## PA2980 (UPF0434 protein PA2980) in Pseudomonas aeruginosa

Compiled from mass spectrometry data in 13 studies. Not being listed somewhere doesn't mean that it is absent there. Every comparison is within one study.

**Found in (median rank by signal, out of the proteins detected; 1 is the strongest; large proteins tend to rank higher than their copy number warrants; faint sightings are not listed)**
* cultured cells (Pseudomonas aeruginosa with Pseudomonas phage phiKZ)	no. 480 of 3300 (1 study)
* cultured cells	no. 950 of 2800 (9 studies, middle half 670 to 1000)

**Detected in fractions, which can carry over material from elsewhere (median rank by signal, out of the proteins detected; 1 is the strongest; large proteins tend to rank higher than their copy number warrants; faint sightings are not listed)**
* cultured cells, extracellular vesicles	no. 63 of 1800 (1 study)
* cultured cells, soluble fraction	no. 280 of 2200 (1 study)
* cultured cells, membranes	no. 850 of 3600 (1 study)

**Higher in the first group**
* oxaborole-resistant mutant 5 vs wild type — Pseudomonas aeruginosa cultured in LB medium to early stationary phase — quantified only in Mutant 5 (n=4)
* oxaborole-resistant mutant 7 vs wild type — Pseudomonas aeruginosa cultured in LB medium to early stationary phase — quantified only in Mutant 7 (n=4)
* oxaborole-resistant mutant 10 vs wild type — Pseudomonas aeruginosa cultured in LB medium to early stationary phase — quantified only in Mutant 10 (n=4)
* oxaborole-resistant mutant 11 vs wild type — Pseudomonas aeruginosa cultured in LB medium to early stationary phase — quantified only in Mutant 11 (n=4)

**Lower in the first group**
* hydrogen peroxide (2 h) vs untreated 2 h control — Pseudomonas aeruginosa clinical isolate LESB58 grown in cation-adjusted Mueller-Hinton broth — 1.5× (n=4)